== MFB13.23 – Leucine-rich repeat (LRR) family protein in Arabidopsis thaliana ==

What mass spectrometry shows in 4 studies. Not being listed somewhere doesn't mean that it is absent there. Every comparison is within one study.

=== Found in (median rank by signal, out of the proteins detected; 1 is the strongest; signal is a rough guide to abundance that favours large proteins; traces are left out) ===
• seedling: #2600 of 5300 (2 studies, 2600 to 2700)
• whole plant: #4000 of 10000 (1 study)

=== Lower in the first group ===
• imbibed (48 h) vs after-ripened seeds, monosomal fraction — seeds of Arabidopsis thaliana accession Cvi-0 — 4.6x (n=3)
• Cvi-0 vs Col-0, imbibed seeds, monosomal fraction — seeds of Arabidopsis thaliana accession Cvi-0 vs seeds of Arabidopsis thaliana accession Col-0 — 4.5x (n=3)
• Cvi-0 vs Col-0, imbibed seeds, polysomal fraction — seeds of Arabidopsis thaliana accession Cvi-0 vs seeds of Arabidopsis thaliana accession Col-0 — 2.4x (n=3)